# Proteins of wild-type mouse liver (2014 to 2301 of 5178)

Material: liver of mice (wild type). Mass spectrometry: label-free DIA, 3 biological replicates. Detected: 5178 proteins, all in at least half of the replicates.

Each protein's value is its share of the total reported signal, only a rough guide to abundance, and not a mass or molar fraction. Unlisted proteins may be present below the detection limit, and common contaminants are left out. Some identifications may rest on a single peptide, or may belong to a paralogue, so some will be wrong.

| rank | gene name | protein | share (ppm) |
| --- | --- | --- | --- |
| 2014 | Gba1 | Lysosomal acid glucosylceramidase | 37 |
| 2015 | Cdk5rap3 | CDK5 regulatory subunit-associated protein 3 | 37 |
| 2016 | Hccs | Holocytochrome c-type synthase | 37 |
| 2017 | Ergic1 | Endoplasmic reticulum-Golgi intermediate compartment protein 1 | 37 |
| 2018 | Abhd6 | Monoacylglycerol lipase ABHD6 | 37 |
| 2019 | Mocos | Molybdenum cofactor sulfurase | 37 |
| 2020 | Mrpl11 | Large ribosomal subunit protein uL11m | 37 |
| 2021 | Aarsd1 | Alanyl-tRNA editing protein Aarsd1 | 36 |
| 2022 | Timm21 | Mitochondrial import inner membrane translocase subunit Tim21 | 36 |
| 2023 | Ehd1 | EH domain-containing protein 1 | 36 |
| 2024 | Czib | CXXC motif containing zinc binding protein | 36 |
| 2025 | Rbpms2 | RNA-binding protein with multiple splicing 2 | 36 |
| 2026 | Rap1gds1 | Rap1 GTPase-GDP dissociation stimulator 1 | 36 |
| 2027 | Ca8 | Carbonic anhydrase-related protein | 36 |
| 2028 | Arsb | Arylsulfatase B | 36 |
| 2029 | Cacybp | Calcyclin-binding protein | 36 |
| 2030 | Itpr3 | Inositol 1,4,5-trisphosphate-gated calcium channel ITPR3 | 36 |
| 2031 | Dkc1 | H/ACA ribonucleoprotein complex subunit DKC1 | 36 |
| 2032 | Tmem126a | Transmembrane protein 126A | 36 |
| 2033 | Oxnad1 | Oxidoreductase NAD-binding domain-containing protein 1 | 36 |
| 2034 | Snrpa1 | U2 small nuclear ribonucleoprotein A' | 36 |
| 2035 | Mrps25 | Small ribosomal subunit protein mS25 | 36 |
| 2036 | Mmab | Corrinoid adenosyltransferase MMAB | 36 |
| 2037 | Pex6 | Peroxisomal ATPase PEX6 | 36 |
| 2038 | Sri | Sorcin | 36 |
| 2039 | Memo1 | Protein MEMO1 | 36 |
| 2040 | Raly | RNA-binding protein Raly | 36 |
| 2041 | Eif4g3 | Eukaryotic translation initiation factor 4 gamma 3 | 36 |
| 2042 | Mbnl2/Mbnl1 | Muscleblind-like protein 2 | 36 |
| 2043 | Gfm2 | Ribosome-releasing factor 2, mitochondrial | 36 |
| 2044 | Pdcd4 | Programmed cell death protein 4 | 36 |
| 2045 | Dync1li1 | Cytoplasmic dynein 1 light intermediate chain 1 | 35 |
| 2046 | Eefsec | Selenocysteine-specific elongation factor | 35 |
| 2047 | Cops3 | COP9 signalosome complex subunit 3 | 35 |
| 2048 | Cgn | Cingulin | 35 |
| 2049 | Emc10 | ER membrane protein complex subunit 10 | 35 |
| 2050 | Myo6 | Unconventional myosin-VI | 35 |
| 2051 | Dek | Protein DEK | 35 |
| 2052 | Yars2 | Tyrosine--tRNA ligase, mitochondrial | 35 |
| 2053 | Ei24 | Etoposide-induced protein 2.4 | 35 |
| 2054 | mt-Nd3 | NADH-ubiquinone oxidoreductase chain 3 | 35 |
| 2055 | Snx9 | Sorting nexin-9 | 35 |
| 2056 | Bet1 | BET1 homolog | 35 |
| 2057 | Eif2b2 | Translation initiation factor eIF2B subunit beta | 35 |
| 2058 | Dsg2 | Desmoglein-2 | 35 |
| 2059 | Pmvk | Phosphomevalonate kinase | 35 |
| 2060 | Sf3b1 | Splicing factor 3B subunit 1 | 35 |
| 2061 | Edf1 | Endothelial differentiation-related factor 1 | 35 |
| 2062 | Mrps24 | Small ribosomal subunit protein uS3m | 35 |
| 2063 | Rbm8a | RNA-binding protein 8A | 35 |
| 2064 | Tnpo3 | Transportin-3 | 35 |
| 2065 | Slc39a14 | Metal cation symporter ZIP14 | 35 |
| 2066 | Acnat1/Acnat2 | Acyl-coenzyme A amino acid N-acyltransferase 1 | 35 |
| 2067 | Tfr2 | Transferrin receptor protein 2 | 35 |
| 2068 | Purb | Transcriptional regulator protein Pur-beta | 35 |
| 2069 | Kgd4 | Alpha-ketoglutarate dehydrogenase component 4 | 35 |
| 2070 | Q9CYS6 | Uncharacterized protein C2orf72 homolog | 35 |
| 2071 | Surf1 | Surfeit locus protein 1 | 35 |
| 2072 | Diaph1 | Protein diaphanous homolog 1 | 35 |
| 2073 | Bnip1 | Vesicle transport protein SEC20 | 34 |
| 2074 | Acsl4 | Long-chain-fatty-acid--CoA ligase 4 | 34 |
| 2075 | Hdhd5 | Haloacid dehalogenase-like hydrolase domain-containing 5 | 34 |
| 2076 | Mrps17 | Small ribosomal subunit protein uS17m | 34 |
| 2077 | Abracl | Costars family protein ABRACL | 34 |
| 2078 | Slc35a3 | UDP-N-acetylglucosamine transporter | 34 |
| 2079 | Myo3a | Myosin-IIIa | 34 |
| 2080 | Dusp3 | Dual specificity protein phosphatase 3 | 34 |
| 2081 | Dnm2 | Dynamin-2 | 34 |
| 2082 | Ndufaf1 | Complex I intermediate-associated protein 30, mitochondrial | 34 |
| 2083 | Snap29 | Synaptosomal-associated protein 29 | 34 |
| 2084 | Tmem214 | Transmembrane protein 214 | 34 |
| 2085 | Sirt2 | NAD-dependent protein deacetylase sirtuin-2 | 34 |
| 2086 | Gnpda1 | Glucosamine-6-phosphate deaminase 1 | 34 |
| 2087 | Ruvbl2 | RuvB-like 2 | 34 |
| 2088 | Dnajb4 | DnaJ homolog subfamily B member 4 | 34 |
| 2089 | Cdo1 | Cysteine dioxygenase type 1 | 34 |
| 2090 | Cxadr | Coxsackievirus and adenovirus receptor homolog | 34 |
| 2091 | Hbs1l | HBS1-like protein | 34 |
| 2092 | Lin7a | Protein lin-7 homolog A | 34 |
| 2093 | Ilf2 | Interleukin enhancer-binding factor 2 | 34 |
| 2094 | Vkorc1l1 | Vitamin K epoxide reductase complex subunit 1-like protein 1 | 34 |
| 2095 | Pnpla8 | Calcium-independent phospholipase A2-gamma | 34 |
| 2096 | Mpi | Mannose-6-phosphate isomerase | 34 |
| 2097 | Top1 | DNA topoisomerase 1 | 34 |
| 2098 | Steap3 | Metalloreductase STEAP3 | 34 |
| 2099 | Cisd3 | CDGSH iron-sulfur domain-containing protein 3, mitochondrial | 34 |
| 2100 | Lhpp | Phospholysine phosphohistidine inorganic pyrophosphate phosphatase | 33 |
| 2101 | Nhp2 | H/ACA ribonucleoprotein complex subunit 2 | 33 |
| 2102 | L3hypdh | Trans-L-3-hydroxyproline dehydratase | 33 |
| 2103 | Snrpa | U1 small nuclear ribonucleoprotein A | 33 |
| 2104 | Agk | Acylglycerol kinase, mitochondrial | 33 |
| 2105 | Chpt1 | Cholinephosphotransferase 1 | 33 |
| 2106 | Ap1s1 | AP-1 complex subunit sigma-1A | 33 |
| 2107 | Slc2a9 | Solute carrier family 2, facilitated glucose transporter member 9 | 33 |
| 2108 | Ubfd1 | Ubiquitin domain-containing protein UBFD1 | 33 |
| 2109 | G6pdx | Glucose-6-phosphate 1-dehydrogenase X | 33 |
| 2110 | Fndc3a | Fibronectin type-III domain-containing protein 3A | 33 |
| 2111 | Sel1l | Protein sel-1 homolog 1 | 33 |
| 2112 | Tlcd4 | TLC domain-containing protein 4 | 33 |
| 2113 | Maip1 | m-AAA protease-interacting protein 1, mitochondrial | 33 |
| 2114 | Abcb4 | Phosphatidylcholine translocator ABCB4 | 33 |
| 2115 | Eea1 | Early endosome antigen 1 | 33 |
| 2116 | Nid2 | Nidogen-2 | 33 |
| 2117 | Pgghg | Protein-glucosylgalactosylhydroxylysine glucosidase | 33 |
| 2118 | Huwe1 | E3 ubiquitin-protein ligase HUWE1 | 33 |
| 2119 | Ddx19a | ATP-dependent RNA helicase DDX19A | 33 |
| 2120 | Sec23ip | SEC23-interacting protein | 33 |
| 2121 | Dguok | Deoxyguanosine kinase, mitochondrial | 33 |
| 2122 | Snap47 | Synaptosomal-associated protein 47 | 33 |
| 2123 | Ap3b1 | AP-3 complex subunit beta-1 | 33 |
| 2124 | Rtn4 | Reticulon-4 | 33 |
| 2125 | Sirt5 | NAD-dependent protein deacylase sirtuin-5, mitochondrial | 33 |
| 2126 | Eml2 | Echinoderm microtubule-associated protein-like 2 | 33 |
| 2127 | Eps15 | Epidermal growth factor receptor substrate 15 | 33 |
| 2128 | Tapbp | Tapasin | 33 |
| 2129 | Plpp3 | Phospholipid phosphatase 3 | 33 |
| 2130 | Gmppa | Mannose-1-phosphate guanylyltransferase regulatory subunit alpha | 32 |
| 2131 | Nap1l4 | Nucleosome assembly protein 1-like 4 | 32 |
| 2132 | Mfn2 | Mitofusin-2 | 32 |
| 2133 | Nmral1 | NmrA-like family domain-containing protein 1 | 32 |
| 2134 | Bri3bp | BRI3-binding protein | 32 |
| 2135 | Znf207 | BUB3-interacting and GLEBS motif-containing protein ZNF207 | 32 |
| 2136 | Sorbs1 | Sorbin and SH3 domain-containing protein 1 | 32 |
| 2137 | Mrpl4 | Large ribosomal subunit protein uL4m | 32 |
| 2138 | Galk2 | N-acetylgalactosamine kinase | 32 |
| 2139 | Rnps1 | RNA-binding protein with serine-rich domain 1 | 32 |
| 2140 | Cyp7a1 | Cytochrome P450 7A1 | 32 |
| 2141 | Puf60 | Poly(U)-binding-splicing factor PUF60 | 32 |
| 2142 | Dbnl | Drebrin-like protein | 32 |
| 2143 | Ecpas | Proteasome adapter and scaffold protein ECM29 | 32 |
| 2144 | Ssr2 | Translocon-associated protein subunit beta | 32 |
| 2145 | Hax1 | HCLS1-associated protein X-1 | 32 |
| 2146 | Srsf10 | Serine/arginine-rich splicing factor 10 | 32 |
| 2147 | Acot8 | Acyl-coenzyme A thioesterase 8 | 32 |
| 2148 | Ipo7 | Importin-7 | 32 |
| 2149 | Nubpl | Iron-sulfur cluster transfer protein NUBPL | 32 |
| 2150 | Lclat1 | Lysocardiolipin acyltransferase 1 | 32 |
| 2151 | Coq3 | Ubiquinone biosynthesis O-methyltransferase, mitochondrial | 32 |
| 2152 | Mtfp1 | Mitochondrial fission process protein 1 | 32 |
| 2153 | Sh3bgrl3 | SH3 domain-binding glutamic acid-rich-like protein 3 | 32 |
| 2154 | Epb41l5 | Band 4.1-like protein 5 | 32 |
| 2155 | Npc1 | NPC intracellular cholesterol transporter 1 | 32 |
| 2156 | Comtd1 | Catechol O-methyltransferase domain-containing protein 1 | 32 |
| 2157 | Dcaf8 | DDB1- and CUL4-associated factor 8 | 32 |
| 2158 | Fxr1 | RNA-binding protein FXR1 | 32 |
| 2159 | Fxn | Frataxin, mitochondrial | 32 |
| 2160 | Coa7 | Cytochrome c oxidase assembly factor 7 | 32 |
| 2161 | Tsn | Translin | 32 |
| 2162 | Msrb1 | Methionine-R-sulfoxide reductase B1 | 32 |
| 2163 | Ptpmt1 | Phosphatidylglycerophosphatase and protein-tyrosine phosphatase 1 | 32 |
| 2164 | Mospd2 | Motile sperm domain-containing protein 2 | 32 |
| 2165 | Tbl2 | Transducin beta-like protein 2 | 31 |
| 2166 | C8a | Complement component C8 alpha chain | 31 |
| 2167 | Cyp20a1 | Cytochrome P450 20A1 | 31 |
| 2168 | Adss1 | Adenylosuccinate synthetase isozyme 1 | 31 |
| 2169 | Cavin2 | Caveolae-associated protein 2 | 31 |
| 2170 | Map2k2 | Dual specificity mitogen-activated protein kinase kinase 2 | 31 |
| 2171 | Cox20 | Cytochrome c oxidase assembly protein COX20, mitochondrial | 31 |
| 2172 | Mrpl22 | Large ribosomal subunit protein uL22m | 31 |
| 2173 | Akap1 | A-kinase anchor protein 1, mitochondrial | 31 |
| 2174 | Fads6 | Fatty acid desaturase 6 | 31 |
| 2175 | Dlg1 | Disks large homolog 1 | 31 |
| 2176 | Plin3 | Perilipin-3 | 31 |
| 2177 | Idnk | Probable gluconokinase | 31 |
| 2178 | Nceh1 | Neutral cholesterol ester hydrolase 1 | 31 |
| 2179 | Mrpl18 | Large ribosomal subunit protein uL18m | 31 |
| 2180 | Ddrgk1 | DDRGK domain-containing protein 1 | 31 |
| 2181 | Cutc | Copper homeostasis protein cutC homolog | 31 |
| 2182 | Mrpl19 | Large ribosomal subunit protein bL19m | 31 |
| 2183 | Micos10 | MICOS complex subunit Mic10 | 31 |
| 2184 | Capn1 | Calpain-1 catalytic subunit | 31 |
| 2185 | Srrt | Serrate RNA effector molecule homolog | 31 |
| 2186 | Ykt6 | Synaptobrevin homolog YKT6 | 31 |
| 2187 | Mybbp1a | Myb-binding protein 1A | 31 |
| 2188 | Abcb6 | ATP-binding cassette sub-family B member 6 | 31 |
| 2189 | Ampd2 | AMP deaminase 2 | 31 |
| 2190 | Dap3 | Small ribosomal subunit protein mS29 | 31 |
| 2191 | Slc25a17 | Peroxisomal membrane protein PMP34 | 31 |
| 2192 | Bche | Cholinesterase | 31 |
| 2193 | Mrps30 | Large ribosomal subunit protein mL65 | 31 |
| 2194 | G3bp2 | Ras GTPase-activating protein-binding protein 2 | 30 |
| 2195 | Ecsit | Evolutionarily conserved signaling intermediate in Toll pathway, mitochondrial | 30 |
| 2196 | Pld3 | 5'-3' exonuclease PLD3 | 30 |
| 2197 | Tbcb | Tubulin-folding cofactor B | 30 |
| 2198 | Sec16a | Protein transport protein Sec16A | 30 |
| 2199 | Coro7 | Coronin-7 | 30 |
| 2200 | Ptpn11 | Tyrosine-protein phosphatase non-receptor type 11 | 30 |
| 2201 | Mrpl41 | Large ribosomal subunit protein mL41 | 30 |
| 2202 | Armc1 | Armadillo repeat-containing protein 1 | 30 |
| 2203 | Parva | Alpha-parvin | 30 |
| 2204 | Nln | Neurolysin, mitochondrial | 30 |
| 2205 | Psmb9 | Proteasome subunit beta type-9 | 30 |
| 2206 | Dcakd | Dephospho-CoA kinase domain-containing protein | 30 |
| 2207 | Safb | Scaffold attachment factor B1 | 30 |
| 2208 | Acot2 | Acyl-coenzyme A thioesterase 2, mitochondrial | 30 |
| 2209 | Tcea1 | Transcription elongation factor A protein 1 | 30 |
| 2210 | Cnn2/Cnn3 | Calponin-2 | 30 |
| 2211 | Mrpl21 | Large ribosomal subunit protein bL21m | 30 |
| 2212 | Ufsp2 | Ufm1-specific protease 2 | 30 |
| 2213 | Pnpt1 | Polyribonucleotide nucleotidyltransferase 1, mitochondrial | 30 |
| 2214 | Col18a1 | Collagen alpha-1(XVIII) chain | 30 |
| 2215 | Pdcd5 | Programmed cell death protein 5 | 30 |
| 2216 | Map4 | Microtubule-associated protein 4 | 30 |
| 2217 | Nubp1 | Cytosolic Fe-S cluster assembly factor NUBP1 | 30 |
| 2218 | Drg2 | Developmentally-regulated GTP-binding protein 2 | 30 |
| 2219 | Cpne1 | Copine-1 | 30 |
| 2220 | Mdp1 | Magnesium-dependent phosphatase 1 | 30 |
| 2221 | Ppt2 | Lysosomal thioesterase PPT2 | 30 |
| 2222 | Hmox2 | Heme oxygenase 2 | 30 |
| 2223 | Rfk | Riboflavin kinase | 30 |
| 2224 | Pla2g15 | Lysosomal phospholipase A and acyltransferase | 30 |
| 2225 | Prpf8 | Pre-mRNA-processing-splicing factor 8 | 30 |
| 2226 | Hip1r | Huntingtin-interacting protein 1-related protein | 30 |
| 2227 | Gosr2 | Golgi SNAP receptor complex member 2 | 29 |
| 2228 | Snap23 | Synaptosomal-associated protein 23 | 29 |
| 2229 | Tapt1 | Transmembrane anterior posterior transformation protein 1 | 29 |
| 2230 | Selenop | Selenoprotein P | 29 |
| 2231 | Vnn1 | Pantetheinase | 29 |
| 2232 | Necap1 | Adaptin ear-binding coat-associated protein 1 | 29 |
| 2233 | Mrpl9 | Large ribosomal subunit protein bL9m | 29 |
| 2234 | Trappc3 | Trafficking protein particle complex subunit 3 | 29 |
| 2235 | F11r | Junctional adhesion molecule A | 29 |
| 2236 | Lsm4 | U6 snRNA-associated Sm-like protein LSm4 | 29 |
| 2237 | Map2k3 | Dual specificity mitogen-activated protein kinase kinase 3 | 29 |
| 2238 | Cops5 | COP9 signalosome complex subunit 5 | 29 |
| 2239 | Mrpl38 | Large ribosomal subunit protein mL38 | 29 |
| 2240 | Xpo1 | Exportin-1 | 29 |
| 2241 | Guk1 | Guanylate kinase | 29 |
| 2242 | Siae | Sialate O-acetylesterase | 29 |
| 2243 | Napsa | Napsin-A | 29 |
| 2244 | Ptpn9 | Tyrosine-protein phosphatase non-receptor type 9 | 29 |
| 2245 | Pfas | Phosphoribosylformylglycinamidine synthase | 29 |
| 2246 | Kif5b | Kinesin-1 heavy chain | 29 |
| 2247 | Sgk2 | Serine/threonine-protein kinase Sgk2 | 29 |
| 2248 | Sumo1 | Small ubiquitin-related modifier 1 | 29 |
| 2249 | Bola1 | BolA-like protein 1 | 29 |
| 2250 | Cox6a1 | Cytochrome c oxidase subunit 6A1, mitochondrial | 29 |
| 2251 | Apoc1 | Apolipoprotein C-I | 29 |
| 2252 | Igkv6-17 | Immunoglobulin kappa chain variable 6-17 | 29 |
| 2253 | Ckb | Creatine kinase B-type | 29 |
| 2254 | Phkb | Phosphorylase b kinase regulatory subunit beta | 29 |
| 2255 | Kpna3 | Importin subunit alpha-4 | 29 |
| 2256 | Metap2 | Methionine aminopeptidase 2 | 29 |
| 2257 | Irf3 | Interferon regulatory factor 3 | 29 |
| 2258 | Ero1b | ERO1-like protein beta | 29 |
| 2259 | Mrpl12 | Large ribosomal subunit protein bL12m | 29 |
| 2260 | Cr1l | Complement component receptor 1-like protein | 29 |
| 2261 | Fam98b | Protein FAM98B | 29 |
| 2262 | Gabarapl1/Gabarap | Gamma-aminobutyric acid receptor-associated protein-like 1 | 28 |
| 2263 | Dut | Deoxyuridine 5'-triphosphate nucleotidohydrolase | 28 |
| 2264 | Tpr | Nucleoprotein TPR | 28 |
| 2265 | Mrps14 | Small ribosomal subunit protein uS14m | 28 |
| 2266 | Tln2 | Talin-2 | 28 |
| 2267 | Ccdc51 | Mitochondrial potassium channel | 28 |
| 2268 | Hspa13 | Heat shock 70 kDa protein 13 | 28 |
| 2269 | Hras | GTPase HRas | 28 |
| 2270 | Clpb | Mitochondrial disaggregase | 28 |
| 2271 | H2ac21 | Histone H2A type 2-B | 28 |
| 2272 | Sap18 | Histone deacetylase complex subunit SAP18 | 28 |
| 2273 | Thrap3 | Thyroid hormone receptor-associated protein 3 | 28 |
| 2274 | Osbp | Oxysterol-binding protein 1 | 28 |
| 2275 | Slc25a23 | Mitochondrial adenyl nucleotide antiporter SLC25A23 | 28 |
| 2276 | Nhlrc3 | NHL repeat-containing protein 3 | 28 |
| 2277 | Gnaz/Gna11/Gnaq/… | Guanine nucleotide-binding protein G(z) subunit alpha | 28 |
| 2278 | Nsun2 | RNA cytosine C(5)-methyltransferase NSUN2 | 28 |
| 2279 | Gar1 | H/ACA ribonucleoprotein complex subunit 1 | 28 |
| 2280 | Abcf2 | ATP-binding cassette sub-family F member 2 | 28 |
| 2281 | Bgn | Biglycan | 28 |
| 2282 | Epn1 | Epsin-1 | 28 |
| 2283 | Ddx46 | Probable ATP-dependent RNA helicase DDX46 | 28 |
| 2284 | Mrpl16 | Large ribosomal subunit protein uL16m | 28 |
| 2285 | Itih2 | Inter-alpha-trypsin inhibitor heavy chain H2 | 27 |
| 2286 | Prkaa1/Prkaa2 | 5'-AMP-activated protein kinase catalytic subunit alpha-1 | 27 |
| 2287 | Manba | Beta-mannosidase | 27 |
| 2288 | Lsm12 | Protein LSM12 | 27 |
| 2289 | Hmgn1 | Non-histone chromosomal protein HMG-14 | 27 |
| 2290 | Ctsl | Procathepsin L | 27 |
| 2291 | Mrpl10 | Large ribosomal subunit protein uL10m | 27 |
| 2292 | Usp4/Usp15 | Ubiquitin carboxyl-terminal hydrolase 4 | 27 |
| 2293 | Acot3 | Acyl-coenzyme A thioesterase 3 | 27 |
| 2294 | Paip1 | Polyadenylate-binding protein-interacting protein 1 | 27 |
| 2295 | Eef1e1 | Eukaryotic translation elongation factor 1 epsilon-1 | 27 |
| 2296 | Atp6v1h | V-type proton ATPase subunit H | 27 |
| 2297 | Ppox | Protoporphyrinogen oxidase | 27 |
| 2298 | Eif1ax | Eukaryotic translation initiation factor 1A, X-chromosomal | 27 |
| 2299 | Gltpd2 | Glycolipid transfer protein domain-containing protein 2 | 27 |
| 2300 | Dnttip2 | Deoxynucleotidyltransferase terminal-interacting protein 2 | 27 |
| 2301 | Epb41 | Protein 4.1 | 27 |